== PA14_55920 – Putative type II secretion system protein in Pseudomonas aeruginosa ==

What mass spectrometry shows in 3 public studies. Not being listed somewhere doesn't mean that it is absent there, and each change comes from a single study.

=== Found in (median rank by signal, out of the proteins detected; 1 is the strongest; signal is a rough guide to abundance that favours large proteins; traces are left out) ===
- cultured cells  #1800 of 4400 (1 study)

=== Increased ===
- Pseudomonas aeruginosa PA14 liquid cultures; 6 h vs 1 h of growth: 1.7× (n=4)

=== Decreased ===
- Pseudomonas aeruginosa PA14 cells grown in metal-replete chemically defined medium; 10 µM calprotectin vs untreated: 7.9× (n=5)
- Pseudomonas aeruginosa UCBPP-PA14 cells in MOPS minimal medium; nutrient-replete growth vs 48 h nitrogen starvation: 14× (n=4)